NADSYN1, Glutamine-dependent NAD(+) synthetase, Homo sapiens [Q6IA69] (entries 1 to 217 of 435)

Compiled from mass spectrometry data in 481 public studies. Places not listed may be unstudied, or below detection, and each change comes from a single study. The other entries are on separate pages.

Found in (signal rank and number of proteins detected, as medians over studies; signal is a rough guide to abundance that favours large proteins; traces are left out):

urothelial tumor cells | rank 710 of 3700 (1 study)
urothelial tumoroids | rank 820 of 3800 (1 study)
mature monocyte-derived dendritic cells (Homo sapiens with human herpesvirus 2) | rank 830 of 3800 (1 study)
sperm | rank 1000 of 4500 (6 studies, 340 to 1900)
intestine | rank 840 of 2600 (1 study)
ME-1 cells | rank 1300 of 5800 (1 study)
intermediate monocytes | rank 1100 of 4100 (1 study)
iPSC-derived microglia | rank 1400 of 6500 (3 studies, 1100 to 2700)
blood | rank 1100 of 3400 (1 study)
monocyte-derived mature dendritic cells | rank 1200 of 3900 (1 study)
monocyte-derived mature dendritic cells (Homo sapiens with Human alphaherpesvirus 2) | rank 1200 of 3900 (1 study)
placenta barrier model | rank 1600 of 7000 (1 study)
blood neutrophils | rank 1200 of 3900 (8 studies, middle half 1000 to 1800)
jejunal enteroids | rank 1600 of 6700 (1 study)
mature monocyte-derived dendritic cells | rank 1200 of 3800 (1 study)
neutrophils | rank 1100 of 3100 (4 studies, 810 to 1200)
mesangial cells | rank 1600 of 6800 (1 study)
mature monocyte-derived dendritic cells (Homo sapiens with human herpesvirus 1) | rank 1200 of 3800 (1 study)
choroid plexus organoids | rank 1800 of 6300 (1 study)
THP-1 macrophages (Homo sapiens with Vaccinia virus) | rank 1900 of 7200 (1 study)
monocyte-derived mature dendritic cells (Homo sapiens with Human alphaherpesvirus 1) | rank 1400 of 3900 (1 study)
MCF7-TR cells | rank 1300 of 3100 (1 study)
patient-derived tumoroids | rank 1900 of 6600 (1 study)
germinal vesicle oocytes | rank 1900 of 6000 (1 study)
oocytes | rank 1100 of 1900 (1 study)
intestinal organoid monolayers (Homo sapiens with microbial community) | rank 1900 of 6300 (1 study)
liver sinusoidal endothelial cells | rank 2100 of 6800 (1 study)
jejunal enterocytes | rank 2000 of 6200 (1 study)
colon goblet cells | rank 2100 of 6800 (1 study)
exocrine pancreas parenchyma | rank 1900 of 5900 (1 study)
intestinal epithelial cell monolayers | rank 1900 of 5500 (1 study)
OE33 cells | rank 1900 of 5500 (1 study)
skull | rank 1800 of 5100 (1 study)
alveoli | rank 980 of 1400 (1 study)
jejunal mucosa | rank 2100 of 6400 (1 study)
TEX cells | rank 2100 of 6800 (1 study)
2-cell embryo | rank 2000 of 6100 (1 study)
colon organoids | rank 1900 of 5400 (2 studies, 1400 to 2500)
Caco-2 cells | rank 2100 of 6000 (4 studies, 1100 to 4400)
cardiac endothelial cells | rank 2500 of 8400 (1 study)
vertebra | rank 2000 of 5700 (1 study)
organotypic epidermis | rank 2200 of 6700 (1 study)
microglia | rank 2300 of 7200 (1 study)
small airway | rank 1400 of 2600 (1 study)
low-density neutrophils | rank 1600 of 3200 (1 study)
intrahepatic cholangiocarcinoma cell lines | rank 1400 of 2700 (1 study)
SW1463 cells | rank 2600 of 8600 (1 study)
lung endothelial cells | rank 2600 of 8500 (1 study)
transplanted colon organoids | rank 1900 of 4700 (1 study)
pelvis | rank 2100 of 5400 (1 study)
soleus muscle | rank 2200 of 5800 (1 study)
kidney endothelial cells | rank 2600 of 8500 (1 study)
KBM-7 cells | rank 2500 of 7500 (1 study)
PSN1 cells | rank 2700 of 8900 (1 study)
blood platelets | rank 1600 of 3200 (3 studies, 1200 to 1800)
blood outgrowth endothelial cells | rank 2600 of 8300 (1 study)
exocrine pancreas | rank 2400 of 6700 (1 study)
epithelium overlying fibroblastic foci | rank 1500 of 2500 (1 study)
tear fluid | rank 1600 of 3000 (3 studies, 1000 to 1900)
MNT-1 cells | rank 2300 of 5800 (2 studies, 1500 to 3000)
CD8+ T cell clones | rank 1600 of 2800 (1 study)
metastatic pancreatic ductal adenocarcinoma tumor | rank 2500 of 7000 (1 study)
bone marrow mesenchymal stem cells | rank 2300 of 5500 (2 studies, 1600 to 2900)
platelets | rank 1800 of 3500 (4 studies, 1300 to 2100)
giant cell tumor of bone cells | rank 2600 of 7000 (1 study)
endothelial colony forming cells | rank 2800 of 8300 (1 study)
NCI-H292 cells | rank 2400 of 6000 (1 study)
Kasumi-1 cells | rank 2100 of 4500 (3 studies, 1100 to 2500)
ovarian clear cell carcinoma cells | rank 2400 of 6100 (1 study)
liver endothelial cells | rank 2900 of 8400 (1 study)
kidney tubules | rank 2200 of 5000 (1 study)
skin organoid epidermis | rank 2700 of 7100 (1 study)
osteosarcoma cells | rank 2700 of 7100 (1 study)
LS180 cells | rank 3400 of 11000 (1 study)
honeycomb cyst airway | rank 1900 of 3500 (1 study)
nasal mucosa | rank 2000 of 4000 (1 study)
SW1990 cells | rank 2700 of 7000 (1 study)
pelvis bone marrow | rank 2400 of 5500 (1 study)
colorectal cancer organoid cells | rank 2300 of 4700 (2 studies, 2100 to 2400)
pleura | rank 2400 of 5500 (1 study)
peripheral blood mononuclear cells | rank 2600 of 6300 (3 studies, 2400 to 3500)
pancreatic stroma | rank 2400 of 5300 (1 study)
monocytes (Homo sapiens with Zika virus) | rank 1800 of 2800 (1 study)
hepatocytes | rank 2200 of 4500 (3 studies, 2200 to 2900)
enteroids | rank 2700 of 6300 (1 study)
MV4-11 cells | rank 2900 of 7000 (4 studies, 2500 to 3900)
MEG-01 cells | rank 2900 of 7300 (2 studies, 2700 to 3100)
colon mucosa | rank 2200 of 4200 (3 studies, 1900 to 2200)
pancreas | rank 2700 of 6200 (3 studies, 2100 to 4000)
umbilical vein endothelial cells | rank 2700 of 6200 (2 studies, 2600 to 2800)
breast tumor | rank 2800 of 6700 (1 study)
HL-60 cells | rank 2600 of 5500 (4 studies, 890 to 3500)
anterior lens capsule | rank 2600 of 5500 (1 study)
aortic endothelial cells | rank 3200 of 8600 (1 study)
LS1034 cells | rank 3100 of 7900 (1 study)
articular chondrocytes | rank 3000 of 7200 (1 study)
iPSC-derived macrophages | rank 2400 of 4500 (2 studies, 1700 to 3000)
HEK293A cells | rank 2300 of 4400 (1 study)
colon | rank 2400 of 4400 (4 studies, 1400 to 3900)
skeletal muscle myotubes | rank 2100 of 3600 (1 study)
ovarian tumor | rank 3100 of 7300 (3 studies, 2900 to 3600)
vertebra bone marrow | rank 2700 of 5400 (1 study)
NB4 cells | rank 2200 of 3800 (1 study)
endometrium | rank 2300 of 4000 (1 study)
adrenal gland | rank 3000 of 6900 (2 studies, 1900 to 4100)
pancreatic islets | rank 3000 of 6900 (1 study)
brain endothelial cells | rank 3400 of 8500 (1 study)
granulosa cells | rank 2600 of 5200 (2 studies, 2200 to 3000)
trophoblast stem cells | rank 2600 of 5200 (2 studies, 2400 to 2900)
OE19 cells | rank 2100 of 3200 (1 study)
HaCaT cells | rank 3500 of 9000 (2 studies, 3000 to 3900)
leukemic stem/progenitor cells | rank 3200 of 7800 (1 study)
monocytes | rank 2100 of 3400 (2 studies, 1900 to 2300)
cholangiocytes | rank 3200 of 7500 (1 study)
cancer-associated fibroblasts | rank 3000 of 6700 (2 studies, 2300 to 3700)
PLB-985 cells | rank 2800 of 5900 (1 study)
KM12L4a cells | rank 2800 of 5600 (1 study)
skin | rank 2500 of 4700 (3 studies, 650 to 3200)
T cells | rank 2600 of 4800 (4 studies, 2000 to 3200)
SNU-387 cells | rank 3000 of 6300 (2 studies, 2300 to 3600)
ES-2 cells | rank 2600 of 4800 (1 study)
LNCaP cells | rank 2900 of 6100 (2 studies, 1300 to 4500)
urinary bladder | rank 2500 of 4600 (1 study)
prostate cancer organoids | rank 3100 of 7100 (1 study)
HMy2.C1R cells | rank 3300 of 7700 (1 study)
liver spheroids | rank 2900 of 5900 (1 study)
SKM-1 cells | rank 2900 of 6000 (1 study)
kidney tubulointerstitium | rank 3100 of 6800 (1 study)
macrophages | rank 2300 of 3600 (2 studies, 2000 to 2600)
melanoma | rank 3200 of 7300 (3 studies, 3200 to 3700)
monocyte-derived macrophages | rank 2900 of 5800 (5 studies, 930 to 3000)
pancreatic neuroendocrine neoplasm | rank 3200 of 7000 (1 study)
MCF-7 cells | rank 3200 of 7200 (13 studies, middle half 2700 to 4100)
osteoblasts | rank 3200 of 7100 (1 study)
IMR-90 cells | rank 3300 of 7500 (1 study)
H441 cells | rank 3400 of 7700 (2 studies, 3100 to 3700)
colorectal adenoma | rank 2800 of 5200 (2 studies, 2500 to 3100)
kidney tubular epithelial cells | rank 3700 of 9200 (1 study)
coronary artery endothelial cells | rank 2700 of 4800 (1 study)
SET-2 cells | rank 3000 of 5900 (1 study)
SK-HEP-1 cells | rank 2300 of 3600 (1 study)
esophagus | rank 3000 of 5900 (2 studies, 2900 to 3000)
liver metastasis | rank 3300 of 7000 (1 study)
SW620 cells | rank 3200 of 6800 (3 studies, 3000 to 3800)
iPSC-derived endothelial cells | rank 3200 of 6700 (1 study)
HT-29 cells | rank 3600 of 8300 (4 studies, 3100 to 4400)
endothelial cells | rank 2600 of 4300 (1 study)
ABC-1 cells | rank 2300 of 3300 (1 study)
MDA-MB-468 cells | rank 4100 of 11000 (1 study)
PC-3 cells | rank 3400 of 7500 (3 studies, 3400 to 3500)
mobilized peripheral blood CD34+ cells | rank 3600 of 8300 (1 study)
Hs 578T cells | rank 2900 of 5500 (1 study)
bronchial epithelial cells (Homo sapiens with Severe acute respiratory syndrome coronavirus 2) | rank 2900 of 5400 (1 study)
KM12SM cells | rank 3300 of 6700 (1 study)
peripheral blood leukocytes | rank 2500 of 4100 (1 study)
brain microvascular endothelial cells | rank 2800 of 5100 (4 studies, 2500 to 3000)
AML blasts | rank 3000 of 5800 (2 studies, 2800 to 3300)
KM12C cells | rank 3300 of 6800 (1 study)
HUVEC | rank 3200 of 6500 (5 studies, 2200 to 3600)
stratum corneum | rank 2400 of 3500 (1 study)
synovial membrane | rank 3300 of 7000 (1 study)
3D bone model | rank 2300 of 3300 (1 study)
lung | rank 3800 of 8800 (3 studies, 3300 to 4100)
LM2 cells | rank 3500 of 7400 (1 study)
NALM-6 cells | rank 3700 of 8100 (1 study)
MUTZ-3 cells | rank 2600 of 4200 (1 study)
A549 cells (Homo sapiens with Influenza A virus) | rank 3800 of 8600 (3 studies, 3200 to 3900)
SW480 cells | rank 3600 of 7900 (5 studies, 3100 to 4200)
CD4+ CAR-T cells | rank 2900 of 5100 (1 study)
LOUCY cells | rank 2500 of 3600 (1 study)
H460 cells | rank 3300 of 6500 (1 study)
DLD-1 cells | rank 3600 of 7800 (4 studies, 3000 to 4200)
colorectal tumor | rank 3200 of 6100 (3 studies, 2800 to 4600)
Caco-2 cells (Homo sapiens with Severe acute respiratory syndrome coronavirus 2) | rank 3300 of 6300 (2 studies, 2200 to 4400)
ileum | rank 2500 of 3500 (1 study)
MRC-5 cells | rank 3200 of 5900 (1 study)
limbal epithelial stem cells | rank 2700 of 4100 (1 study)
THP-1 macrophages | rank 3200 of 5500 (5 studies, 1900 to 3200)
AML cells | rank 3200 of 5800 (4 studies, 2700 to 3600)
THP-1 cells | rank 3300 of 6000 (11 studies, middle half 2500 to 3800)
peripheral blood leukemia cells | rank 3200 of 5700 (2 studies, 3000 to 3500)
U-87 MG cells | rank 3700 of 7400 (3 studies, 1000 to 3800)
hepatic stellate cells | rank 3400 of 6400 (1 study)
iPSC-derived dopaminergic neurons | rank 4000 of 8800 (1 study)
EOL-1 cells | rank 3300 of 5900 (1 study)
ML-2 cells | rank 3300 of 5800 (1 study)
MDA-MB-231 cells | rank 3600 of 7000 (9 studies, middle half 2700 to 3800)
hESC-derived organoids | rank 3700 of 7200 (1 study)
bronchial epithelial cells (Homo sapiens with Severe acute respiratory syndrome-related coronavirus) | rank 3200 of 5400 (1 study)
A549 cells | rank 3700 of 7400 (16 studies, middle half 3100 to 3900)
pancreatic cancer cells | rank 3600 of 7000 (2 studies, 2100 to 5200)
GP2d cells | rank 3600 of 6700 (1 study)
T24 cells | rank 3800 of 7700 (2 studies, 3300 to 4400)
MRC-5 cells (Homo sapiens with Simian adenovirus Y25 with Severe acute respiratory syndrome coronavirus 2) | rank 3300 of 5900 (1 study)
keratinocytes | rank 2900 of 4400 (2 studies, 2400 to 3400)
kidney | rank 3200 of 5400 (2 studies, 3000 to 3500)
medulloblastoma | rank 4000 of 8200 (1 study)
skull bone marrow | rank 2900 of 4300 (1 study)
brain | rank 3500 of 6300 (1 study)
pancreatic duct-like organoids | rank 3200 of 5200 (2 studies, 2400 to 3900)
mammary epithelial and breast cancer cell lines | rank 2900 of 4300 (1 study)
medulloblastoma tumor | rank 4000 of 8300 (1 study)
K562 cells | rank 3800 of 7500 (10 studies, middle half 3000 to 4100)
tumor | rank 3500 of 6200 (1 study)
HepG2 cells | rank 3900 of 7700 (13 studies, middle half 3400 to 4000)
liver | rank 3200 of 5100 (10 studies, middle half 2500 to 3500)
1321N1 cells | rank 4600 of 11000 (1 study)
CD34+ hematopoietic stem/progenitor cells | rank 3700 of 7000 (1 study)
MM6 cells | rank 3400 of 5900 (1 study)
cerebral organoids | rank 3700 of 6900 (2 studies, 2100 to 5400)
Ramos cells | rank 3400 of 5700 (2 studies, 2700 to 4100)
dermal fibroblasts | rank 3400 of 5800 (3 studies, 3300 to 4400)
HEL cells | rank 3300 of 5500 (1 study)
PANC-1 cells | rank 3700 of 6800 (2 studies, 2500 to 5000)
primary hepatocytes | rank 3300 of 5400 (2 studies, 3300 to 3400)
OCI-AML3 cells | rank 3500 of 6000 (1 study)
U937 cells | rank 3700 of 6800 (2 studies, 3600 to 3900)